Eif1ax (Eukaryotic translation initiation factor 1A, X-chromosomal) in Mus musculus (entries 1 to 154 of 308)

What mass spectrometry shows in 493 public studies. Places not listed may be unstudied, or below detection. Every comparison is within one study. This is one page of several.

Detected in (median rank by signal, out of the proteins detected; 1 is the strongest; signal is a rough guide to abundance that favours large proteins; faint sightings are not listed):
* tenocytes  no. 210 of 6200 (1 study)
* neural progenitor cells  no. 230 of 6300 (1 study)
* IMG microglial cells  no. 360 of 7700 (2 studies, 240 to 470)
* GT1-7 cells  no. 280 of 3700 (1 study)
* Pfa1 cells  no. 290 of 4100 (1 study)
* CD4+ T cells  no. 440 of 6100 (7 studies, 190 to 3200)
* oocytes and preimplantation embryos  no. 320 of 2600 (1 study)
* head  no. 500 of 5800 (1 study)
* pancreas  no. 570 of 7400 (2 studies, 530 to 620)
* late 2-cell embryo  no. 490 of 5200 (2 studies, 380 to 600)
* mini-oocytes  no. 550 of 6000 (1 study)
* small cell lung cancer cells  no. 540 of 5700 (1 study)
* T cells  no. 570 of 6100 (3 studies, 500 to 1600)
* BV-2 cells  no. 580 of 6000 (3 studies, 320 to 1700)
* iKras PDAC cells  no. 570 of 5100 (1 study)
* lung adenocarcinoma cells  no. 590 of 5500 (1 study)
* MII oocytes  no. 580 of 5200 (3 studies, 410 to 940)
* Hoxb8 progenitor cells  no. 560 of 4800 (1 study)
* posterior presomitic mesoderm  no. 690 of 7400 (1 study)
* gastruloids  no. 580 of 5000 (1 study)
* late 1-cell embryo  no. 590 of 5200 (2 studies, 530 to 660)
* lens  no. 460 of 3100 (2 studies, 270 to 650)
* C2C12 cells  no. 650 of 6100 (2 studies, 190 to 1100)
* pancreatic cancer cells  no. 740 of 7100 (1 study)
* anterior presomitic mesoderm  no. 760 of 7500 (1 study)
* ovary  no. 790 of 7900 (1 study)
* somites  no. 790 of 7500 (1 study)
* kidney medullary cells  no. 600 of 4200 (1 study)
* embryo  no. 690 of 5400 (2 studies, 680 to 710)
* pluripotent stem cells  no. 810 of 7000 (1 study)
* morula  no. 640 of 4300 (2 studies, 560 to 720)
* LM3 cells  no. 750 of 5800 (1 study)
* peritoneal macrophages  no. 820 of 6800 (1 study)
* embryonic fibroblasts  no. 790 of 6400 (23 studies, middle half 600 to 1200)
* retinal progenitor cells  no. 720 of 4700 (1 study)
* Pfa1 embryonic fibroblasts  no. 460 of 1900 (1 study)
* thymus  no. 930 of 7800 (3 studies, 880 to 1300)
* Y1 cells  no. 620 of 3400 (1 study)
* activated T cells  no. 510 of 2300 (1 study)
* 8-cell embryo  no. 680 of 3900 (2 studies, 650 to 700)
* blood progenitor cells  no. 1100 of 8300 (1 study)
* activated splenocytes  no. 840 of 5000 (1 study)
* marginal zone B cells  no. 830 of 4900 (1 study)
* spinal cord macrophages  no. 1100 of 8400 (1 study)
* splenic marginal zone B cells  no. 830 of 4900 (1 study)
* CD8+ T cells  no. 960 of 6500 (13 studies, middle half 550 to 1300)
* pericytes  no. 850 of 5000 (1 study)
* skin fibroblasts  no. 890 of 5400 (1 study)
* Th2 cells  no. 1000 of 7100 (1 study)
* hepatoma cells  no. 1100 of 8600 (1 study)
* embryonic stem cells  no. 860 of 4900 (25 studies, middle half 740 to 1200)
* neocortex  no. 890 of 5100 (1 study)
* cardiac endothelial cells  no. 570 of 2100 (1 study)
* full-grown oocytes  no. 720 of 3200 (2 studies, 720 to 730)
* thoracic aorta  no. 1200 of 7900 (1 study)
* spleen  no. 1100 of 6600 (11 studies, middle half 910 to 1400)
* neural retina  no. 1100 of 6200 (2 studies, 940 to 1200)
* 4-cell embryo  no. 800 of 3600 (2 studies, 630 to 980)
* midbrain  no. 960 of 5100 (1 study)
* MC3T3 cells  no. 310 of 480 (1 study)
* Ba/F3 cells  no. 980 of 4900 (3 studies, 950 to 1900)
* preCFU-E bone marrow progenitors  no. 950 of 4400 (1 study)
* cytotoxic T cells  no. 1200 of 6600 (5 studies, 790 to 2900)
* preMegE bone marrow progenitors  no. 940 of 4200 (1 study)
* muscle stem cells  no. 1100 of 5900 (2 studies, 920 to 1300)
* bone marrow monocytes  no. 930 of 4100 (1 study)
* glomerulus  no. 1100 of 6100 (3 studies, 760 to 1800)
* bone marrow pro/pre-B cells  no. 950 of 4200 (1 study)
* 1-cell embryo  no. 750 of 2500 (1 study)
* mast cells  no. 1200 of 6600 (1 study)
* intestine  no. 1400 of 7800 (2 studies, 1200 to 1400)
* oocytes  no. 920 of 3600 (3 studies, 560 to 1400)
* MPC3 cells  no. 780 of 2500 (1 study)
* peritoneal exudate cells  no. 1100 of 4700 (1 study)
* fetal liver HSPCs  no. 960 of 3800 (1 study)
* bone marrow  no. 1400 of 7600 (2 studies, 1200 to 1500)
* immortalized bone marrow-derived macrophages  no. 1000 of 3900 (4 studies, 690 to 2800)
* lens fiber cells  no. 770 of 2300 (1 study)
* retina  no. 1100 of 4600 (6 studies, 770 to 1700)
* cortical neurons  no. 1200 of 5500 (6 studies, 890 to 1600)
* lineage-negative bone marrow cells  no. 1000 of 4000 (1 study)
* Paneth cells (Mus musculus with Salmonella enterica)  no. 1100 of 4600 (1 study)
* primary myoblasts  no. 1100 of 4100 (1 study)
* intestinal epithelial cells  no. 1400 of 7300 (1 study)
* colon (Mus musculus with Citrobacter rodentium)  no. 1100 of 4700 (1 study)
* γδT17 cells  no. 1300 of 6100 (1 study)
* 2-cell embryo  no. 810 of 2200 (1 study)
* blastocyst  no. 1200 of 5100 (2 studies, 620 to 1800)
* diaphragm  no. 1400 of 6100 (1 study)
* MutuDC cells  no. 1400 of 6400 (1 study)
* splenic red pulp macrophages  no. 1400 of 6400 (1 study)
* fibroblasts  no. 1400 of 6400 (2 studies, 1100 to 1700)
* inhibitory forebrain neurons  no. 1100 of 3800 (1 study)
* neural stem cells  no. 1100 of 4000 (3 studies, 450 to 1300)
* Paneth cells  no. 1200 of 4600 (1 study)
* muscle  no. 1100 of 3500 (2 studies)
* gonadal white adipocytes  no. 1600 of 7600 (1 study)
* ileum  no. 1500 of 6100 (1 study)
* mIMCD-3 cells  no. 1400 of 5100 (2 studies, 900 to 1800)
* preosteoclasts  no. 1400 of 5600 (1 study)
* hepatocytes  no. 1500 of 5800 (4 studies, 860 to 4400)
* NCU10K cells  no. 1200 of 3600 (1 study)
* skin  no. 1400 of 5500 (2 studies, 1300 to 1500)
* cerebellum  no. 1500 of 5700 (6 studies, 1100 to 3600)
* NIH-3T3 cells  no. 1400 of 4900 (7 studies, 400 to 3100)
* embryonic cerebral cortex  no. 1500 of 6200 (2 studies, 600 to 2500)
* bone marrow neutrophils  no. 1300 of 4100 (2 studies, 1000 to 1500)
* reticulocytes  no. 890 of 2000 (1 study)
* distal colon  no. 1500 of 6000 (1 study)
* small intestine  no. 1600 of 6000 (2 studies, 1000 to 2100)
* muscle satellite cells  no. 1000 of 2700 (1 study)
* lung neutrophils  no. 1300 of 4200 (1 study)
* blood myeloid cells  no. 1600 of 6000 (1 study)
* microglia  no. 1600 of 6000 (9 studies, middle half 1200 to 1900)
* cardiac outflow tract  no. 1600 of 6200 (1 study)
* stomach  no. 1800 of 7700 (3 studies, 1600 to 2600)
* kidney glomerulus  no. 2000 of 8800 (1 study)
* J774A.1 cells  no. 1600 of 5900 (1 study)
* B cells  no. 1700 of 6800 (2 studies, 1000 to 2500)
* intestinal organoids  no. 1400 of 4400 (2 studies, 950 to 1800)
* large intestine  no. 1800 of 7300 (1 study)
* Hepa 1-6 cells  no. 1700 of 6100 (2 studies, 380 to 3000)
* colon  no. 1300 of 3400 (9 studies, middle half 1100 to 1700)
* proximal colon  no. 1700 of 5900 (1 study)
* liver  no. 1600 of 5300 (52 studies, middle half 1200 to 2300)
* RAW264.7 cells  no. 1500 of 4900 (5 studies, 1200 to 2700)
* mammary tumor cells  no. 1200 of 2800 (2 studies, 800 to 1500)
* calvarial osteoblasts  no. 1600 of 4800 (1 study)
* heart  no. 1600 of 4700 (15 studies, middle half 1200 to 2500)
* Hoxb8-derived macrophages  no. 1600 of 5100 (2 studies, 940 to 2300)
* Th17 cells  no. 1800 of 6000 (1 study)
* Hoxb8-derived neutrophils  no. 1400 of 3900 (1 study)
* pancreatic islets  no. 1800 of 5900 (5 studies, 660 to 5600)
* CLU177 cells  no. 1500 of 4100 (1 study)
* hippocampal graft (Homo sapiens with Mus musculus)  no. 2000 of 7600 (1 study)
* blood plasma  no. 1100 of 2400 (1 study)
* dorsal root ganglion  no. 2100 of 7900 (3 studies, 990 to 2300)
* cultured hippocampal neurons  no. 1600 of 4400 (1 study)
* bone marrow-derived macrophages  no. 1900 of 6300 (6 studies, 990 to 4500)
* forearm bone  no. 1900 of 6400 (1 study)
* granulosa cells  no. 1400 of 3200 (1 study)
* lung tumor  no. 1700 of 5000 (2 studies, 1500 to 1900)
* kidney  no. 1900 of 5900 (16 studies, middle half 1700 to 2200)
* CGR8 cells  no. 1900 of 6000 (1 study)
* gonadal adipose tissue  no. 2000 of 6400 (1 study)
* prefrontal cortex  no. 1900 of 5600 (4 studies, 1700 to 2500)
* lung  no. 1900 of 5700 (14 studies, middle half 1500 to 2300)
* KPK cells  no. 1600 of 3700 (1 study)
* testis  no. 2200 of 7200 (5 studies, 1300 to 4600)
* hippocampal neurons  no. 2200 of 7300 (2 studies, 990 to 3500)
* femur  no. 2100 of 6200 (1 study)
* cortical GFP-negative cells  no. 1700 of 3900 (2 studies, 1100 to 2200)
* intestinal crypts  no. 1700 of 4100 (1 study)
* C2C12 myotubes  no. 1600 of 3800 (3 studies, 1500 to 2900)